Mus musculus LIM and senescent cell antigen-like-containing domain protein 1 (Lims1) (entries 1 to 169 of 338)

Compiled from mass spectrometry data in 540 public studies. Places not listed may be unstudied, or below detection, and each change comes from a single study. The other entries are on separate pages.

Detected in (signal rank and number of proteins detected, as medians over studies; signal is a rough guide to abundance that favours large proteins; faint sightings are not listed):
* kidney glomerulus: rank 220 of 8800 (1 study)
* mesangial cells: rank 140 of 3500 (1 study)
* tendon: rank 120 of 2300 (1 study)
* thoracic aorta: rank 360 of 7900 (1 study)
* blood myeloid cells: rank 320 of 6000 (1 study)
* glomeruli: rank 420 of 9700 (1 study)
* lung tumor: rank 360 of 5500 (1 study)
* liver sinusoidal endothelial cells: rank 450 of 6500 (1 study)
* podocytes: rank 430 of 5500 (2 studies, 290 to 560)
* bone marrow inflammatory monocytes: rank 510 of 6700 (1 study)
* superior mesenteric artery: rank 320 of 2400 (1 study)
* bone marrow neutrophils: rank 410 of 3700 (4 studies, 190 to 620)
* lung: rank 470 of 5000 (21 studies, middle half 350 to 670)
* lung fibroblasts: rank 580 of 7100 (1 study)
* stomach: rank 620 of 8000 (2 studies, 540 to 700)
* glomerulus: rank 460 of 4200 (5 studies, 190 to 1800)
* liver endothelial cells: rank 490 of 4100 (1 study)
* right atrium: rank 600 of 5500 (2 studies, 500 to 700)
* lens fiber cells: rank 430 of 2300 (1 study)
* left atrium: rank 680 of 5300 (2 studies, 540 to 820)
* B16-F10 cells: rank 800 of 7400 (1 study)
* Hoxb8-FL cells: rank 490 of 2600 (1 study)
* back skin dermis: rank 420 of 1900 (1 study)
* ear dermis: rank 440 of 2000 (1 study)
* right ventricle: rank 700 of 4800 (4 studies, 570 to 920)
* lung neutrophils: rank 680 of 4000 (2 studies, 540 to 820)
* C2C12 cells: rank 840 of 6100 (2 studies, 730 to 950)
* muscle stem cells: rank 850 of 5900 (2 studies, 490 to 1200)
* bEnd.3 cells: rank 820 of 5300 (2 studies)
* left ventricle: rank 770 of 4700 (6 studies, 580 to 1300)
* gonadal white adipocytes: rank 1000 of 7600 (1 study)
* aorta: rank 740 of 4000 (4 studies, 650 to 1500)
* spleen: rank 910 of 6100 (11 studies, middle half 760 to 970)
* visceral adipose tissue: rank 960 of 6300 (2 studies, 820 to 1100)
* diaphragm: rank 950 of 6100 (1 study)
* flexor digitorum brevis muscle: rank 500 of 1700 (1 study)
* subcutaneous adipose tissue: rank 960 of 6200 (2 studies, 720 to 1200)
* pericytes: rank 880 of 5000 (1 study)
* MEF cells: rank 900 of 5100 (1 study)
* microglia: rank 970 of 6000 (9 studies, middle half 820 to 1900)
* leukemia stem cells: rank 1000 of 6100 (2 studies, 860 to 1200)
* cortical thymic epithelial cells: rank 700 of 2900 (1 study)
* small mesenteric artery: rank 430 of 1100 (1 study)
* C2C12 myotubes: rank 810 of 3800 (3 studies, 760 to 2600)
* glomerular endothelial cells: rank 840 of 4000 (1 study)
* tenocytes: rank 1100 of 6200 (1 study)
* TtT/GF cells: rank 610 of 2000 (1 study)
* aortic root: rank 680 of 2400 (1 study)
* E0771 cells: rank 1100 of 6000 (1 study)
* ovary: rank 1200 of 6900 (2 studies, 1100 to 1200)
* Hoxb8-derived neutrophils: rank 880 of 3900 (1 study)
* embryo head: rank 1200 of 7400 (1 study)
* nucleus pulposus: rank 940 of 4300 (1 study)
* adipose tissue: rank 1200 of 6500 (1 study)
* peritoneal macrophages: rank 1200 of 6800 (1 study)
* blood plasma: rank 460 of 960 (1 study)
* cortical astrocytes: rank 1200 of 6500 (1 study)
* cultured microglia: rank 1200 of 7000 (1 study)
* mast cells: rank 1200 of 6600 (1 study)
* IMG microglial cells: rank 1300 of 7700 (2 studies, 1100 to 1500)
* cardiac outflow tract: rank 1200 of 6200 (1 study)
* lung adenocarcinoma cells: rank 1100 of 5500 (1 study)
* calvarial osteoblasts: rank 1100 of 4800 (1 study)
* epididymal white adipose tissue: rank 1100 of 4800 (5 studies, 740 to 1100)
* γδT17 cells: rank 1200 of 6100 (1 study)
* subcutaneous white adipose tissue: rank 1300 of 6900 (2 studies, 1100 to 1500)
* dorsal root ganglion: rank 1400 of 7900 (3 studies, 910 to 1800)
* middle cerebral artery: rank 520 of 1100 (1 study)
* iKras PDAC cells: rank 1100 of 5100 (1 study)
* Renca cells: rank 480 of 920 (1 study)
* small cell lung cancer cells: rank 1200 of 5700 (1 study)
* GT1-7 cells: rank 980 of 3700 (1 study)
* heart: rank 990 of 3700 (29 studies, middle half 760 to 1200)
* preosteoclasts: rank 1200 of 5600 (1 study)
* embryonic fibroblasts: rank 1200 of 5500 (23 studies, middle half 850 to 1600)
* alveolar type 2 cells: rank 1000 of 3700 (1 study)
* skin fibroblasts: rank 1200 of 5400 (1 study)
* posterior presomitic mesoderm: rank 1400 of 7400 (1 study)
* MPC3 cells: rank 840 of 2500 (1 study)
* somites: rank 1400 of 7500 (1 study)
* colon: rank 960 of 3300 (12 studies, middle half 750 to 1100)
* cardiomyocytes: rank 1100 of 3900 (2 studies, 1000 to 1100)
* hematopoietic progenitor cells: rank 1400 of 6600 (1 study)
* anterior presomitic mesoderm: rank 1500 of 7500 (1 study)
* intestine: rank 1300 of 6000 (4 studies, 940 to 2500)
* heart left ventricle: rank 920 of 2900 (5 studies, 550 to 970)
* lineage-negative bone marrow cells: rank 1100 of 4000 (1 study)
* RAW264.7 cells: rank 1300 of 5300 (3 studies, 960 to 1700)
* colon (Mus musculus with Citrobacter rodentium): rank 1200 of 4700 (1 study)
* bone marrow monocytes: rank 1100 of 4100 (1 study)
* blood basophils: rank 1100 of 3700 (1 study)
* Hoxb8-derived macrophages: rank 1200 of 4300 (1 study)
* brain endothelial cells: rank 1200 of 4300 (5 studies, 760 to 2800)
* splenic red pulp macrophages: rank 1400 of 6400 (1 study)
* bone marrow: rank 920 of 2600 (3 studies, 420 to 1100)
* thymus: rank 1600 of 7800 (3 studies, 1500 to 2000)
* gastric epithelial cells: rank 1200 of 4400 (1 study)
* sciatic nerve: rank 1500 of 6400 (5 studies, 760 to 2100)
* cecum: rank 1200 of 4200 (1 study)
* bone marrow-derived macrophages: rank 1400 of 5600 (10 studies, middle half 1200 to 2000)
* marginal zone B cells: rank 1300 of 4900 (1 study)
* splenic marginal zone B cells: rank 1300 of 4900 (1 study)
* renal proximal tubule cells: rank 860 of 2000 (1 study)
* skeletal muscle: rank 1200 of 3800 (9 studies, middle half 1000 to 1400)
* spinal cord neural stem cells: rank 1400 of 5400 (1 study)
* muscle: rank 1100 of 3500 (2 studies, 750 to 1500)
* sublingual gland: rank 1200 of 3900 (1 study)
* soleus muscle: rank 1300 of 4600 (4 studies, 660 to 1600)
* mammary tumor cells: rank 1000 of 2700 (1 study)
* kidney: rank 1400 of 5100 (23 studies, middle half 980 to 1600)
* CD4+ T cells: rank 1600 of 7100 (7 studies, 1100 to 2200)
* paw skin: rank 1600 of 6900 (2 studies, 1600 to 1700)
* immortalized bone marrow-derived macrophages: rank 1300 of 4400 (5 studies, 1000 to 1800)
* fibroblasts: rank 1600 of 6400 (2 studies, 920 to 2300)
* blood progenitor cells: rank 1900 of 8300 (1 study)
* lymph node T cells: rank 1700 of 7000 (1 study)
* AML cells: rank 1600 of 5600 (1 study)
* jejunum: rank 1700 of 6700 (2 studies, 1500 to 1900)
* tibialis anterior muscle: rank 1100 of 3000 (1 study)
* lens: rank 1200 of 3100 (2 studies, 850 to 1500)
* extensor digitorum longus muscle: rank 1200 of 3400 (2 studies, 710 to 1800)
* Th2 cells: rank 1800 of 7200 (2 studies, 1700 to 1900)
* circle of Willis: rank 1300 of 4000 (1 study)
* hepatoma cells: rank 2000 of 8600 (1 study)
* NCU10K cells: rank 1300 of 3600 (1 study)
* submandibular gland: rank 1400 of 3900 (1 study)
* primary myoblasts: rank 1600 of 5000 (2 studies, 1200 to 1900)
* NIH-3T3 cells: rank 1700 of 5800 (4 studies, 860 to 2300)
* head: rank 1700 of 5800 (1 study)
* lymph node fibroblastic reticular cells: rank 1200 of 2800 (1 study)
* reprogrammed hepatocytes: rank 1400 of 3800 (1 study)
* MutuDC cells: rank 1800 of 6400 (1 study)
* spinal cord macrophages: rank 2100 of 8400 (1 study)
* BV-2 cells: rank 1800 of 6000 (3 studies, 1100 to 2500)
* prostate: rank 1300 of 3100 (2 studies, 1100 to 1400)
* Hoxb8 progenitor cells: rank 1600 of 4800 (1 study)
* small intestine: rank 1900 of 6900 (1 study)
* neural stem cells: rank 1800 of 6500 (2 studies, 1800 to 1900)
* B16 cells: rank 1700 of 5600 (1 study)
* natural killer cells: rank 1600 of 4600 (2 studies, 1400 to 1800)
* distal colon: rank 1900 of 6000 (1 study)
* brown adipose tissue: rank 1600 of 4600 (9 studies, middle half 1300 to 1700)
* bone marrow-derived dendritic cells: rank 1400 of 3200 (1 study)
* synovial fluid: rank 1100 of 2000 (1 study)
* quadriceps muscle: rank 1600 of 4000 (3 studies, 1100 to 1700)
* embryo: rank 1900 of 5700 (1 study)
* spleen T cells: rank 1500 of 3300 (1 study)
* T cells: rank 2000 of 6100 (3 studies, 1800 to 2200)
* activated splenocytes: rank 1800 of 5000 (1 study)
* kidney cortex: rank 1000 of 1700 (1 study)
* liver-recruited macrophages: rank 1800 of 4600 (1 study)
* pancreatic cancer cells: rank 2200 of 7100 (1 study)
* proximal colon: rank 2000 of 5900 (1 study)
* mIMCD-3 cells: rank 1900 of 5100 (2 studies, 1700 to 2100)
* spleen B cells: rank 2100 of 5900 (2 studies, 2000 to 2200)
* activated CD4+ T cells: rank 1900 of 4800 (1 study)
* reticulocytes: rank 1200 of 1900 (1 study)
* AML12 cells: rank 1700 of 4100 (3 studies, 1100 to 1900)
* LSK hematopoietic stem and progenitor cells: rank 1100 of 1500 (1 study)
* fetal liver HSPCs: rank 1600 of 3300 (1 study)
* CD8+ T cells: rank 2200 of 6800 (12 studies, middle half 1800 to 2400)
* bone marrow pro/pre-B cells: rank 1800 of 4200 (1 study)
* naive CD4+ T cells: rank 1700 of 3800 (3 studies, 1700 to 2300)
* LLC cells: rank 2000 of 5500 (1 study)
* ileum: rank 2200 of 6100 (1 study)
* calvaria: rank 1900 of 4600 (1 study)
* femur: rank 1700 of 3700 (2 studies, 760 to 2700)
* preMegE bone marrow progenitors: rank 1800 of 4200 (1 study)
* skin: rank 1500 of 2700 (3 studies, 1200 to 1600)